Gallus gallus PSMB5 (Proteasome subunit beta type-5)

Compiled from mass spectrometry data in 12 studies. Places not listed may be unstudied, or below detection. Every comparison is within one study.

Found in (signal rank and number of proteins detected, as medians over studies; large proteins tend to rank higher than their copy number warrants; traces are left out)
- embryonic fibroblasts  #250 of 2300 (1 study)
- DF-1 cells (Gallus gallus with Infectious bursal disease virus)  #330 of 2900 (1 study)
- DT40 cells  #450 of 5100 (2 studies, 360 to 550)
- DF-1 cells  #450 of 2800 (1 study)
- brain  #880 of 6300 (1 study)
- bursa of Fabricius (Gallus gallus with Reticuloendotheliosis virus)  #860 of 5600 (1 study)
- breast muscle  #460 of 1300 (1 study)
- skeletal muscle  #440 of 1000 (1 study)
- midbrain  #1200 of 5800 (1 study)
- liver  #1000 of 3300 (2 studies, 500 to 1500)

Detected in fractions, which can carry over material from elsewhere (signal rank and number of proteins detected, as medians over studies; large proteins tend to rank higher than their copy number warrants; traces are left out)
- pectoralis major muscle, sarcoplasmic reticulum  #390 of 1700 (1 study)

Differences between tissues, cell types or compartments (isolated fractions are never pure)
- migrasomes (collagen) vs cell body, in Gallus gallus embryo cells: 1.4× lower (n=3)
- migrasomes (trypsin) vs cell body, in Gallus gallus embryo cells: 1.4× lower (n=2)